# Homo sapiens VANGL1 (Vang-like protein 1) [Q8TAA9]

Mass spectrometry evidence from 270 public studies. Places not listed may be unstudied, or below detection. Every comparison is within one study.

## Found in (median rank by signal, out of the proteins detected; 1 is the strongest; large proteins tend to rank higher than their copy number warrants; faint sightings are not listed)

  endothelial colony forming cells  #390 of 8300 (1 study)
  articular chondrocytes  #1100 of 7200 (1 study)
  Ewing sarcoma cells  #1800 of 7300 (1 study)
  proximal tubular epithelial cells  #1900 of 6400 (1 study)
  lung microvascular endothelial cells  #1600 of 4600 (1 study)
  NCI-H1568 cells  #2300 of 7200 (1 study)
  LNCaP AI cells  #2300 of 6700 (1 study)
  A431 cells  #2600 of 7900 (3 studies, 1800 to 3000)
  colon goblet cells  #2500 of 6800 (1 study)
  MCF7 and T47D cells  #2700 of 7400 (1 study)
  colon organoids  #2700 of 7500 (1 study)
  soleus muscle  #2400 of 5800 (1 study)
  A549-ACE2 cells (Homo sapiens with Severe acute respiratory syndrome coronavirus 2)  #2600 of 6300 (1 study)
  PEO1 cells  #2600 of 6300 (1 study)
  skin organoid epidermis  #2800 of 7100 (1 study)
  A549-ACE2 cells  #2600 of 6300 (1 study)
  LM2 cells  #2800 of 7400 (1 study)
  LS1034 cells  #3000 of 7900 (1 study)
  MCF-7 cells  #2700 of 6400 (20 studies, middle half 2200 to 3000)
  SU.86.86 cells  #3100 of 7900 (1 study)
  HPAC cells  #2800 of 6100 (1 study)
  organotypic epidermis  #2900 of 6700 (1 study)
  mesangial cells  #3000 of 6800 (1 study)
  U2OS cells  #3200 of 7500 (8 studies, middle half 2400 to 4800)
  HCT116 cells  #3100 of 6700 (16 studies, middle half 2800 to 3600)
  BT-549 cells  #3200 of 7200 (2 studies, 3100 to 3300)
  KYSE-270 cells  #3400 of 8300 (1 study)
  MDA-MB-231-LM2 cells  #2800 of 5600 (1 study)
  1321N1 cells  #3900 of 11000 (1 study)
  Flp-In T-REx 293 cells  #3500 of 8300 (1 study)
  MDA-MB-468 cells  #3200 of 6700 (3 studies, 2400 to 4800)
  iPSC-derived astrocytes  #3000 of 6100 (2 studies, 2500 to 3600)
  THP-1 cells  #2900 of 5700 (2 studies, 1700 to 4200)
  MIA PaCa-2 cells  #3300 of 7000 (3 studies, 2300 to 4300)
  SK-OV-3 cells  #2800 of 4900 (1 study)
  GAMG cells  #3300 of 7000 (2 studies, 2500 to 4200)
  BxPC-3 cells  #2300 of 3400 (2 studies)
  GP2d cells  #3200 of 6200 (1 study)
  N/TERT-1 keratinocytes  #3300 of 6900 (1 study)
  A549 cells (Homo sapiens with Influenza A virus)  #3800 of 8800 (2 studies, 2000 to 5500)
  D283 Med cells  #3900 of 9600 (1 study)
  JHOC-5 cells  #3400 of 6900 (2 studies, 3300 to 3400)
  renal proximal tubular epithelial cells (Homo sapiens with BK polyomavirus)  #3200 of 6400 (1 study)
  renal proximal tubular epithelial cells  #3300 of 6400 (1 study)
  transplanted colon organoids  #2800 of 4700 (1 study)
  OV231 cells  #3500 of 7200 (1 study)
  honeycomb cyst airway  #2400 of 3500 (1 study)
  SUM159PT cells  #3100 of 5600 (1 study)
  nasal epithelium ALI culture  #2700 of 4300 (1 study)
  TIG-3 cells  #3400 of 6700 (1 study)
  MCF10A cells  #3400 of 6800 (6 studies, 1600 to 5400)
  ARPE-19 cells  #3800 of 8300 (1 study)
  nasal epithelium ALI culture (Homo sapiens with Severe acute respiratory syndrome coronavirus 2)  #2800 of 4300 (1 study)
  cervical squamous cell carcinoma cells  #3400 of 6300 (1 study)
  HaCaT cells (Homo sapiens with Human alphaherpesvirus 1)  #3300 of 5800 (1 study)
  293T cells  #3800 of 7600 (1 study)
  BT-20 cells  #3900 of 8100 (1 study)
  293T cells (Homo sapiens with Severe acute respiratory syndrome coronavirus 2)  #3800 of 7600 (1 study)
  LPS141 cells  #3600 of 6600 (1 study)
  SCaBER cells  #3200 of 5400 (1 study)
  COR-L24 cells  #4100 of 8500 (1 study)
  22Rv1 cells  #3400 of 6000 (3 studies, 3400 to 3900)
  OE33 cells  #3300 of 5500 (1 study)
  Ishikawa cells  #3300 of 5400 (2 studies, 2500 to 4100)
  Huh7 cells (Homo sapiens with Severe acute respiratory syndrome coronavirus 2)  #3900 of 7600 (1 study)
  osteoblasts  #3800 of 7100 (1 study)
  NIH:OVCAR-3 cells  #3200 of 4900 (1 study)
  SKOV3-IP1 cells  #3600 of 6300 (1 study)
  HaCaT cells  #4100 of 8400 (3 studies, 3200 to 4400)
  T47D cells  #3600 of 6200 (2 studies, 3500 to 3700)
  fibroblasts  #3100 of 4700 (3 studies, 2900 to 4900)
  OVCAR-8 cells  #3700 of 6600 (1 study)
  CaOV3 cells  #3200 of 5000 (1 study)
  SK-BR-3 cells  #3500 of 5600 (1 study)
  IGROV1 cells  #3300 of 5200 (1 study)
  A549-hACE2 cells (Homo sapiens with Severe acute respiratory syndrome coronavirus 2)  #3800 of 6700 (1 study)
  MelJuSo cells  #3800 of 6700 (1 study)
  ovarian clear cell carcinoma cells  #3600 of 6100 (1 study)
  ovarian tumor  #4200 of 8100 (2 studies, 4000 to 4400)
  MDA-MB-231 cells  #3700 of 6400 (13 studies, middle half 3400 to 4400)
  OVCAR-3 cells  #4300 of 8700 (2 studies, 4100 to 4600)
  A549-hACE2 cells  #3800 of 6700 (1 study)
  NCI-H1975 cells  #4200 of 7900 (1 study)
  WM239A cells  #4000 of 7200 (1 study)
  kidney tubular epithelial cells  #4500 of 9200 (1 study)
  bone marrow mesenchymal stem cells  #4000 of 7100 (1 study)
  HT-1080 cells  #4400 of 8500 (2 studies, 4200 to 4500)
  Huh7 cells  #4100 of 7500 (6 studies, 3900 to 5300)
  umbilical vein endothelial cells  #3800 of 6500 (1 study)
  intestinal organoid monolayers  #3800 of 6300 (1 study)
  OVSAHO cells  #3400 of 5000 (1 study)
  LNCaP cells  #3900 of 6400 (4 studies, 540 to 4400)
  Calu-3 cells (Homo sapiens with Severe acute respiratory syndrome coronavirus 2)  #4300 of 7400 (3 studies, 4300 to 5000)
  SH-SY5Y cells  #4600 of 8400 (1 study)
  T-REx-293 cells  #4700 of 8900 (1 study)
  NCI-H660 cells  #4900 of 9500 (1 study)
  prostate cancer cells  #4600 of 8400 (2 studies, 3400 to 5800)
  HT-29 cells  #4800 of 9100 (3 studies, 700 to 6000)
  patient-derived tumoroids  #4100 of 6600 (1 study)
  induced neurons  #4400 of 7600 (1 study)
  Hs 578T cells  #3800 of 5500 (1 study)
  CD4+ T cells  #4500 of 7700 (1 study)
  KM12 cells  #4200 of 6700 (1 study)
  KM12C cells  #4200 of 6800 (1 study)
  HEK293 cells  #4600 of 8200 (11 studies, middle half 3900 to 5000)
  blastocyst  #3900 of 5800 (1 study)
  induced hepatocytes  #4000 of 5900 (1 study)
  glioblastoma cells  #4400 of 7200 (1 study)
  Calu-3 cells  #4500 of 7400 (2 studies, 4000 to 5000)
  A549 cells  #4700 of 8100 (7 studies, 2700 to 5300)
  KBM-7 cells  #4600 of 7500 (1 study)
  SK-MEL-28 cells  #5500 of 11000 (1 study)
  HEK293T cells  #4800 of 8100 (6 studies, 2500 to 6000)
  SNU-C5 cells (Homo sapiens with Escherichia coli)  #5100 of 9100 (1 study)
  embryonic stem cells  #4700 of 7900 (2 studies, 4700 to 4800)
  cultured breast cell line  #4400 of 6900 (1 study)
  HAP1 cells  #4700 of 7800 (4 studies, 4100 to 5300)
  SW480 cells  #4600 of 7200 (2 studies, 3400 to 5800)
  breast tumor  #4400 of 6700 (1 study)
  K562 cells  #4700 of 7500 (1 study)
  hTERT RPE-1 cells  #4800 of 7800 (2 studies, 4300 to 5400)
  SK-MEL-147 cells  #4900 of 8000 (1 study)
  SNU-C5 cells  #4900 of 8000 (1 study)
  induced pluripotent stem cells  #4900 of 7800 (4 studies, 570 to 5500)
  lung adenocarcinoma cells  #4700 of 7100 (2 studies, 3600 to 5700)
  SK-MEL-2 cells  #4500 of 6600 (1 study)
  IMR-90 cells  #4800 of 7500 (1 study)
  SaOS-2 cells  #4700 of 7000 (1 study)
  foreskin fibroblasts  #5300 of 9000 (1 study)
  BT-474 cells  #4900 of 7700 (2 studies, 3600 to 6200)
  LS180 cells  #5800 of 11000 (1 study)
  iPSC-derived endothelial cells  #4600 of 6700 (1 study)
  NCI-H2030 cells  #5000 of 7900 (1 study)
  H441 cells  #5000 of 7700 (2 studies, 4700 to 5400)
  OECM-1 cells  #4700 of 6700 (1 study)
  Caco-2 cells  #4900 of 7400 (1 study)
  Jurkat cells  #5200 of 8300 (2 studies, 4400 to 6000)
  liver sinusoidal endothelial cells  #4800 of 6800 (1 study)
  Caco-2 cells (Homo sapiens with Severe acute respiratory syndrome coronavirus 2)  #5000 of 7400 (1 study)
  placenta barrier model  #4900 of 7000 (1 study)
  iPSC-derived neural cells  #5400 of 8300 (1 study)
  retinal pigment epithelium  #5000 of 7100 (1 study)
  gastric cancer cell lines  #5100 of 7500 (1 study)
  BLM cells  #5200 of 7700 (1 study)
  valve interstitial cells  #5100 of 7600 (1 study)
  HepG2 cells  #5700 of 8900 (2 studies, 4900 to 6400)
  head and neck squamous cell carcinoma tumor  #5800 of 9200 (1 study)
  PC-3 cells  #5500 of 7900 (2 studies, 4600 to 6300)
  liver endothelial cells  #5700 of 8400 (1 study)
  aortic endothelial cells  #5800 of 8600 (1 study)
  HUVEC  #5800 of 8500 (1 study)
  HEK293 Flp-In cells  #5900 of 8400 (1 study)
  embryoid bodies  #6000 of 9000 (1 study)
  PSN1 cells  #6200 of 8900 (1 study)
  iPSC-derived cardiomyocytes  #7000 of 11000 (1 study)

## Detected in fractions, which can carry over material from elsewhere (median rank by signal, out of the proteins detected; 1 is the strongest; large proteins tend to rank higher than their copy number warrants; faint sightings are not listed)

  A549 cells, early endosomes (Homo sapiens with Influenza A virus)  #580 of 7400 (1 study)
  A549 cells, late endosomes (Homo sapiens with Influenza A virus)  #650 of 7200 (1 study)
  HEK293T cells, extracellular vesicles  #580 of 2500 (1 study)
  myoblasts, membranes  #720 of 3000 (1 study)
  HIPEC cells, extracellular vesicles  #640 of 2200 (1 study)
  HCT116 cells, membranes  #900 of 3800 (1 study)
  HEK293T cells, lysosomes  #760 of 2700 (1 study)
  HEK293T cells, REEP5-positive ER membrane vesicles  #880 of 3700 (1 study)
  MDA-MB-231 cells, nucleus  #1100 of 4600 (1 study)
  metastatic melanoma tissue, extracellular vesicles  #1400 of 6000 (1 study)
  Jurkat cells, extracellular vesicles  #1400 of 4600 (1 study)
  glioblastoma cells, mitochondria-associated membranes  #1800 of 7500 (1 study)
  HEK293T cells, microsomes  #1700 of 6400 (1 study)
  LAPC-4 cells, extracellular vesicles  #1600 of 5600 (1 study)

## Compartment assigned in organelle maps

  plasma membrane  U2OS cells, NCI-H322 cells, U251 cells, HEK293 cells, SGBS adipocytes, iNeurons

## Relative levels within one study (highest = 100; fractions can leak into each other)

  esophagus cancer cell lines 100, biliary tract cancer cell lines 90, endometrium cancer cell lines 76, ovary cancer cell lines 75, down to haematopoietic and lymphoid cancer cell lines 23
  MCF7 cells 100, HCC70 cells 86, BT-549 cells 85, LCC2 cells 83, down to HCC1569 cells 40
  HCC38 cells 100, MCF7 cells 74, HCC1419 cells 63, HCC1143 cells 60, down to BT-20 cells 41
  BT-549 cells 100, SUM185PE cells 80, MDA-MB-468 cells 72, MDA-MB-231 cells 55, down to MDA-MB-453 cells 39
  COG-LL-317 cells 100, MOLT-17 cells 77, A3 cells 76, CCRF-CEM cells 74, down to COG-LL-394h cells 14
  SU.86.86 cells 100, KYSE-270 cells 76, COR-L24 cells 57, TT cells 12
  HCT116 cells 100, RPE1 cells 68, U2OS cells 58, HEK293T cells 41
  A431 cells 100, MCF7 cells 84, LPS141 cells 42, SK-MEL-2 cells 36, down to BLM cells 11
  HPAC cells 100, SW1990 cells 11, PANC-1 cells 7, MIA PaCa-2 cells 7, down to Panc 10.05 cells 6
  GIN8 cells membranes 100, GIN31 cells membranes 64, astrocytes membranes 32
  fractions of HEK293T cells: REEP5-positive ER membrane vesicles 100, microsomes 67, whole 26

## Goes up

  primary human coronary artery endothelial cells cultured for 7 days; 1% O2 vs 20% O2 for 7 days: quantified only in 1% O2 (n=5)
  cultured human cells; STM METTL3 inhibitor vs DMSO: 1.4-fold (n=4)
  human neocortex-derived neuroepithelial stem cell cultures; 120 days of differentiation vs undifferentiated stem cells: 2-fold (n=2)
  human HEK293T cells; HBO1 overexpression vs empty vector: quantified only in HBO1 overexpression (n=3)
  human HEK293T cells; chronic heat stress 39 °C for 4 days vs 37 °C, wild type: 1.6-fold (n=3)
  lysosomes purified from human HEK293T cells; LYSET knockout vs wild type: 3.1-fold (n=3)
  human HT-1080 fibrosarcoma cells; RSL3 vs vehicle (DMSO): 1.4-fold (n=3)
  human Huh7 hepatoma cells; 10 mM FAC vs untreated: 1.9-fold (n=4)
  human Huh7 hepatoma cells; 10 mM FAC with copper vs untreated: 1.7-fold (n=4)
  human induced pluripotent stem cells differentiated into keratinocytes in culture; day 17 of differentiation vs day 0: 1.6-fold (n=5)
  human induced pluripotent stem cells differentiated into keratinocytes in culture; passage 0 vs day 17 of differentiation: 1.9-fold (n=5)
  human KOLF2.1J iPSCs differentiated into neurons in culture; day 7 of neuronal differentiation vs undifferentiated iPSCs: 2-fold (n=5)
  human Ff-I01 iPSCs differentiated into hepatocyte-like cells in 2D culture; day 4 of differentiation vs day 0 iPSCs: 3.8-fold (n=2)
  human Ff-I01 iPSCs differentiated into hepatocyte-like cells in 2D culture; day 7 of differentiation vs day 0 iPSCs: 4.5-fold (n=3)
  human Ff-I01 iPSCs differentiated into hepatocyte-like cells in 2D culture; day 9 of differentiation vs day 0 iPSCs: 2.1-fold (n=3)
  human Ff-I01 iPSCs differentiated into hepatocyte-like cells in 2D culture; day 11 of differentiation vs day 0 iPSCs: 1.6-fold (n=3)
  human Ff-I01 iPSCs differentiated into hepatocyte-like cells in 2D culture; day 13 of differentiation vs day 0 iPSCs: 1.4-fold (n=3)
  human K029A melanoma cells; chronic BRAF-inhibitor resistant vs parental, both DMSO-treated: 1.9-fold (n=3)
  lysosomes isolated by Lyso-IP from human K562 CRISPRi cells (total lysosomal extract); MYLIP knockdown vs non-targeting control: 1.6-fold (n=3)
  lysosomes isolated by Lyso-IP from human K562 CRISPRi cells (total lysosomal extract); ATP6V1E1 knockdown vs non-targeting control: 2.3-fold (n=3)
  human MDA-MB-231 triple-negative breast cancer cells; cisplatin-resistant vs cisplatin-sensitive: 1.7-fold (n=3)
  human MDA-MB-231 breast cancer cells; palbociclib (7 days) vs DMSO, in serum-containing medium: 1.3-fold (n=2)
  human MIA PaCa-2 pancreatic cancer cells; hydroxychloroquine vs water control: quantified only in HCQ (n=3)
  human ReNcell neural stem cells differentiated into neurons; day 3 vs day 0 of neuronal induction, 3D culture: 1.6-fold (n=2)
  human ReNcell neural stem cells differentiated into neurons; day 8 vs day 0 of neuronal induction, 3D culture: 1.7-fold (n=2)
  human ReNcell neural stem cells differentiated into neurons; day 18 vs day 0 of neuronal induction, 3D culture: 1.8-fold (n=2)
  human naive pluripotent stem cells differentiated in 2D culture toward trophectoderm; 2% DMSO vs N2B27 medium without DMSO: 2-fold

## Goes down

  human A375 melanoma cells; vemurafenib (24 h) vs untreated: 1.5-fold (n=3)
  adrenal gland tissue from children; adrenocortical tumour vs normal adrenal tissue: 1.8-fold (n=32)
  human clear cell renal cell carcinoma (ccRCC) cell line cells; STBD1 siRNA knockdown vs control siRNA: 1.7-fold (n=3)
  cultured human cells; covalent PIN1 inhibitor CL41 vs DMSO: 1.6-fold (n=2)
  human EW-1 Ewing sarcoma cells with doxycycline-inducible EWSR1-FLI1 shRNA; doxycycline-induced EWSR1-FLI1 knockdown vs untreated: 1.6-fold (n=3)
  human HCT116 colon cancer cells; 40 µM berberine vs DMSO control: quantified only in control (n=3, technical repeats)
  human HEK293 cells; BI03058451 (1 µM, 24 h) vs DMSO: 1.5-fold (n=3)
  human HEK293 cells; cycloheximide (100 µg/ml, 24 h) vs DMSO: 1.6-fold (n=3)
  human HEK293 cells; CC-885 (1 µM, 24 h) vs DMSO: 1.5-fold (n=3)
  human HEK293 wild-type cells; hypoxia (1% O2, 1 week) vs normoxia (21% O2): 2.5-fold (n=3)
  human HFFF-TERT fibroblasts; vaccinia virus 8 h vs 18 h mock: 1.4-fold (n=3)
  human HFFF-TERT fibroblasts; vaccinia virus 12 h vs 18 h mock: 1.8-fold (n=3)
  human HFFF-TERT fibroblasts; vaccinia virus 18 h vs 18 h mock: 1.9-fold (n=3)
  human HT-1080 cells; PSTK knockout vs wild type, both treated with BSO: quantified only in wild type + BSO (n=5)
  proliferative early-passage human IMR90 lung fibroblasts; Inflachromene (5 days) vs untreated: 1.6-fold (n=3)
  H9 human embryonic stem cells differentiating into induced neurons by NGN2 induction; day 4 vs day 0 of neuronal differentiation: 1.6-fold (n=2)
  H9 human embryonic stem cells differentiating into induced neurons by NGN2 induction; day 6 vs day 0 of neuronal differentiation: 1.7-fold (n=2)
  H9 human embryonic stem cells differentiating into induced neurons by NGN2 induction; day 8 vs day 0 of neuronal differentiation: 1.5-fold (n=2)
  H9 human embryonic stem cells differentiating into induced neurons by NGN2 induction; day 10 vs day 0 of neuronal differentiation: 1.3-fold (n=2)
  H9 human embryonic stem cells differentiating into induced neurons by NGN2 induction; day 12 vs day 0 of neuronal differentiation: 1.3-fold (n=2)
  small extracellular vesicles from the supernatant of human iPSC-derived astrocytes; TNFα and IL-1β stimulation (14 days) vs unstimulated: 1.6-fold (n=5)
  human Ff-I01 iPSCs differentiated into hepatocyte-like cells in 2D culture; day 21 of differentiation vs day 0 iPSCs: 1.5-fold (n=3)
  human jejunal enteroids derived from adult stem cells; apical-out suspension culture vs Matrigel culture, both in differentiation medium for 6 days: quantified only in Matrigel enteroids (n=4)
  human JMSU1 bladder cancer cells; erdafitinib-resistant vs parental: 1.7-fold (n=3)
  immortalized human KM155C25 skeletal muscle satellite cells; differentiation day 2 (48 h) vs proliferating myoblasts (day -1): 1.4-fold (n=3)
  immortalized human KM155C25 skeletal muscle satellite cells; differentiation day 3 (72 h) vs proliferating myoblasts (day -1): 1.7-fold (n=3)
  immortalized human KM155C25 skeletal muscle satellite cells; differentiation day 4 (96 h) vs proliferating myoblasts (day -1): 1.9-fold (n=3)
  human LNCaP cells grown in charcoal-stripped serum medium; 10 nM R1881 vs ethanol vehicle: 1.6-fold (n=3)
  human LNCaP cells; compound T (48 h) vs DMSO: 1.6-fold (n=3)
  human MCF7 breast cancer cells; long-term estrogen-deprived (LTED) vs parental, both serum-starved and unstimulated: 2.6-fold (n=3)
  human MCF7 breast cancer cells; tamoxifen-resistant (TAMR) vs parental, both serum-starved and unstimulated: 2.8-fold (n=3)
  human MCF7 breast cancer cells; tamoxifen-resistant (TAMR) cells with 4-hydroxytamoxifen vs parental cells in normal medium: 1.9-fold (n=3)
  human MDA-MB-231 breast cancer cells; Melbourne Medium vs conventional DMEM, both in 2D culture: quantified only in 2D conventional (n=4)
  human MHH-ES-1 Ewing sarcoma cells with doxycycline-inducible EWSR1-FLI1 shRNA; doxycycline-induced EWSR1-FLI1 knockdown vs untreated: 5.3-fold (n=3)
  human OMM2.5 uveal melanoma cells expressing Cas9 with a doxycycline-inducible CDS2 sgRNA; doxycycline-induced CDS2 knockout vs DMSO vehicle: 1.3-fold (n=3)
  human PaTu-8902 pancreatic cancer cells; 5 uM brequinar (7 days) vs DMSO: 1.5-fold (n=3)
  human PaTu-8988T pancreatic cancer cells; 5 uM brequinar (24 h) vs DMSO: 1.4-fold (n=3)
  human PC3 cells; compound T (48 h) vs DMSO: 2.5-fold (n=3)
  human U251 glioblastoma cells under continuous temozolomide treatment; temozolomide for 6 days vs untreated: 1.6-fold (n=5)
  human WI-38 fibroblast cells; aging vs control: 1.7-fold

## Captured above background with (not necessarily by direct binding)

  anti-FLAG pull-downs from human 293FT cells; FLAG-SPSB1 pull-down vs empty vector pull-down: quantified only in SPSB1 bait (n=4)
  streptavidin pull-downs of biotinylated proteins from CD9-knockout human A549 lung epithelial cells; CD9-TurboID vs cytosolic TurboID, 30 min biotin: quantified only in CD9 uninfected 30 min (n=3)
  streptavidin pull-downs of biotinylated proteins from CD9-knockout human A549 lung epithelial cells; CD9-TurboID vs cytosolic TurboID, 60 min biotin: quantified only in CD9 uninfected 60 min (n=3)
  streptavidin pull-downs of biotinylated proteins from CD9-knockout human A549 lung epithelial cells; CD9-TurboID vs cytosolic TurboID, 240 min biotin: quantified only in CD9 uninfected 240 min (n=3)
  streptavidin pull-downs of biotinylated proteins from human ARPE-19 cells stably expressing BirA* fusions; TMEM98-BirA* pull-down vs BirA* alone: 6-fold (n=3)
  streptavidin pull-downs from human cells expressing MyrPalm-BirA*; biotin vs no biotin in MyrPalm-BirA* cells: quantified only in MyrPalm plus biotin (n=4)
  streptavidin pull-downs from human cells expressing MyrPalm-BirA* vs streptavidin pull-downs from human cells expressing BirA*; MyrPalm-BirA* with biotin vs non-targeted BirA*: quantified only in MyrPalm plus biotin (n=3)
  streptavidin pull-downs from sucrose-gradient fractions of human cells expressing MyrPalm-BirA*; biotin vs no biotin in MyrPalm-BirA* cells: quantified only in MyrPalm plus biotin (n=3)
  streptavidin pull-downs from sucrose-gradient fractions of human cells expressing MyrPalm-BirA* vs streptavidin pull-downs from sucrose-gradient fractions of human cells expressing BirA*; MyrPalm-BirA* with biotin vs non-targeted BirA*: quantified only in MyrPalm plus biotin (n=2)
  anti-HA pull-downs from human glioblastoma cells; CD47 pull-down vs control vector: quantified only in CD47 full length (n=3)
  anti-IGF2BP3 or control IgG immunoprecipitates from human HCT116 cells; anti-IGF2BP3 pull-down vs control IgG, DMSO vehicle: 26-fold (n=3)
  anti-IGF2BP3 or control IgG immunoprecipitates from human HCT116 cells; anti-IGF2BP3 pull-down vs control IgG, tunicamycin: 28-fold (n=3)
  anti-IGF2BP3 or control IgG immunoprecipitates from human HCT116 cells; anti-IGF2BP3 pull-down with RNase wash vs control IgG, DMSO vehicle: 50-fold (n=3)
  BirA*-FLAG bait BioID streptavidin pull-downs from human Flp-In T-REx 293 cells; Kir2.1 wild-type BioID vs transmembrane control BioID: 13-fold (n=3)
  BirA*-FLAG bait BioID streptavidin pull-downs from human Flp-In T-REx 293 cells; Kir2.1 Δ314-315 mutant BioID vs transmembrane control BioID: 4.8-fold (n=3)
  streptavidin pull-downs from human Flp-In T-REx HEK293 cells expressing BirA* fusion proteins, treated with tetracycline and biotin; EPHB6-BirA*-FLAG pull-down vs YFP-BirA*-FLAG control: 14-fold (n=3)
  streptavidin pull-downs of miniTurbo proximity labelling in human Flp-In T-REx 293 cells; LYN-miniTurbo pull-down vs GFP-miniTurbo, both DMSO: 10-fold (n=3)
  GFP-Trap pull-downs from human HEK293 cells overexpressing EGFP-tagged constructs; EGFP-MAST1 truncation mast27 pull-down vs EGFP alone: quantified only in MAST1 trunc 27 (n=3)
  GFP-Trap pull-downs from human HEK293 cells overexpressing EGFP-tagged constructs; EGFP-MAST1 truncation mast116 pull-down vs EGFP alone: quantified only in MAST1 trunc 116 (n=3)
  GFP-Trap pull-downs from human HEK293 cells overexpressing EGFP-tagged constructs; EGFP-MAST1 truncation mast168 pull-down vs EGFP alone: quantified only in MAST1 trunc 168 (n=3)
  anti-FLAG pull-downs from human HEK293T cells; FLAG-SCRIB pull-down vs control pull-down: quantified only in SCRIB bait (n=9)
  acyl-biotin exchange pull-downs from human HEK293T cells; with hydroxylamine vs without hydroxylamine: quantified only in with hydroxylamine (n=2)
  click chemistry streptavidin pull-downs (hydroxylamine eluted) from human HEK293T cells; alk-16 labelling vs DMSO, both hydroxylamine eluted: quantified only in alk-16 (n=3)
  anti-GFP pull-downs from human HEK293T cells; GFP-PP1-NIPP1 pull-down vs GFP alone: quantified only in GFP-PP1-NIPP1 (n=3)
  streptavidin pull-downs from human HEK293 T-REx cells expressing BirA*-FLAG fusions, induced with tetracycline and treated with biotin; EPHA2-BirA*-FLAG BioID vs YFP-BirA*-FLAG control: 13-fold (n=3)
  streptavidin pull-downs of biotinylated proteins from human HEK293 T-REx cells expressing miniTurboID-V5; PRICKLE2 miniTurboID vs miniTurboID alone: 14-fold (n=5)
  streptavidin pull-downs of biotinylated proteins from human HEK293 T-REx cells expressing miniTurboID-V5; PRICKLE3 miniTurboID vs miniTurboID alone: 130-fold (n=5)
  streptavidin pull-downs from human HLF hepatocellular carcinoma cells expressing doxycycline-induced BirA-tagged proteins; BirA-alpha-catenin pull-down vs BirA empty vector: quantified only in BirA-CTNNA1 (n=3)
  immunoprecipitates from human induced pluripotent stem cells; anti-G9a pull-down vs control IgG pull-down: quantified only in G9a IP (n=3, technical repeats)
  anti-GFP pull-downs from human MDA-MB-231 breast cancer cells stably expressing GFP or GFP-PRICKLE1; GFP-PRICKLE1 pull-down vs GFP alone: quantified only in GFP-PRICKLE1 (n=2)
  anti-FLAG pull-downs from human OVCAR5 cells; FLAG-CT45 pull-down vs FLAG alone: quantified only in FLAG-CT45 (n=3)
  BioID proximity-labelled proteins from human T-REx HEK293 cells; NS2A BioID vs negative control: 18-fold (n=3)
  BioID proximity-labelled proteins from human T-REx HEK293 cells; NS4A BioID vs negative control: 8.9-fold (n=4)
  BioID proximity-labelled proteins from human T-REx HEK293 cells; NS4B BioID vs negative control: 7.9-fold (n=4)

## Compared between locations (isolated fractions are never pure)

  Homo sapiens; foreskin fibroblasts vs HS980 embryonic stem cells: 1.3-fold higher (n=3)
  human HEK293T cells expressing cleavable epitope-tagged REEP5; microsomes vs cell lysate: 2.2-fold higher (n=3)
  extracellular vesicles from conditioned medium of human Jurkat cells; 30,000 g pellet vs 10,000 g pellet: 1.9-fold higher (n=3)
  extracellular vesicles from conditioned medium of human Jurkat cells; 100,000 g pellet vs 10,000 g pellet: 2.7-fold higher (n=3)
  Homo sapiens trophectoderm stem cells; extracellular vesicles vs whole cell lysate: 18-fold higher (n=6)

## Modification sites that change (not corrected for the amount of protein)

  S45 phosphorylation (Q8TAA9): human BL-2 Burkitt lymphoma cells; 30 min anti-IgM stimulation vs unstimulated, both with DMSO solvent: 1.3-fold higher (n=2)
  S45 phosphorylation (Q8TAA9): human HCT116 cells; Salmonella infection (30 min) vs uninfected: 1.7-fold lower (n=3)
  S45 phosphorylation (Q8TAA9): human OVCAR5 ovarian cancer cells; cisplatin for 24 h vs untreated, V5 control cells: 2.2-fold lower (n=4)
  S520 phosphorylation (Q8TAA9): human OVCAR5 ovarian cancer cells; cisplatin for 24 h vs untreated, V5-CT45 cells: 1.6-fold higher (n=4)
  S520 phosphorylation (Q8TAA9): human RPE-1 retinal pigment epithelial cells; kinase-dead DYRK1A(K188R)-SFB vs wild-type DYRK1A-SFB overexpression: 1.4-fold lower (n=4)
  S523 phosphorylation (Q8TAA9): human RPE-1 retinal pigment epithelial cells; kinase-dead DYRK1A(K188R)-SFB vs wild-type DYRK1A-SFB overexpression: 1.4-fold lower (n=4)